== Sgt1 (CG9617 protein) in Drosophila melanogaster ==

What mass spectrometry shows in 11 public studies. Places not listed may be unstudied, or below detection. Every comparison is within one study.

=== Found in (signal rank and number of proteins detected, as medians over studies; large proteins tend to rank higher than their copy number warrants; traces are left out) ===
testis — no. 820 of 5700 (1 study)
embryo — no. 810 of 1600 (1 study)
prepupa — no. 1800 of 6900 (1 study)
S2 cells — no. 870 of 1400 (1 study)
S2 cells (Drosophila melanogaster with Cricket paralysis virus) — no. 880 of 1400 (1 study)
S2R+ cells — no. 2000 of 4200 (1 study)
larva — no. 2400 of 5100 (2 studies, 2300 to 2500)
head — no. 3100 of 5800 (2 studies, 2700 to 3500)

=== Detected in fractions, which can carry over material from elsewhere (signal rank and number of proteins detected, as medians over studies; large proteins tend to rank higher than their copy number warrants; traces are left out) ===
L2-4 cells, cytoplasm — no. 370 of 3300 (1 study)
L2-4 cells, membranes — no. 680 of 3900 (1 study)
L2-4 cells, soluble nuclear extract — no. 690 of 3800 (1 study)
L2-4 cells, chromatin — no. 910 of 3400 (1 study)

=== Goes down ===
fat body of third instar Drosophila melanogaster larvae | POLγ exonuclease-deficient mtDNA mutator vs tamas wild-type control | 2.5× (n=4)

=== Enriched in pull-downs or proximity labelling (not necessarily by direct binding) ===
NeutrAvidin pull-downs of biotinylated proteins from fat body of Drosophila melanogaster larvae 6 h after wing imaginal disc ablation | cytosolic V5-TurboID vs lacZ without TurboID | quantified only in cytosolic V5-TurboID (n=3)
oligo-dT polyA+ RNA pull-downs from Drosophila S2 cells | formaldehyde crosslinked vs non-crosslinked | quantified only in FA (n=3)